## Biogenic amines and related metabolites in honeybee worker brains: experienced versus new foragers

Honeybee workers (Apis mellifera) shift from tasks inside the hive to foraging as they age, a transition tied to changes in brain neuromodulators. New foragers were taken from the same hives one to two days after they began foraging, and experienced foragers at least four days after. Their brains were dissected, pooled, and measured by targeted LC-MS/MS for the insect neuromodulators octopamine, tyramine, dopamine and serotonin, along with kynurenine, a breakdown product of tryptophan.

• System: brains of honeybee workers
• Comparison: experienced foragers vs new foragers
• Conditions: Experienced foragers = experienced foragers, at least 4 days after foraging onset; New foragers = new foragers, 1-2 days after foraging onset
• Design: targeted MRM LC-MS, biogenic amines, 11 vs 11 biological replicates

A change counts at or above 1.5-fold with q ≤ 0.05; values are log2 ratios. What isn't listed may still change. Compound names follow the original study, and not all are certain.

Of 6 compounds tested, none was higher and 1 lower in “Experienced foragers” than in “New foragers”.

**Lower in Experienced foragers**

| compound | log2 ratio | replicates agreeing |
| --- | --- | --- |
| Kynurenine | -1.2 | 10/11 |

Kynurenine is lower in experienced foragers, by about 2.2-fold. Each sample pools several brains, so differences between individual bees are averaged out.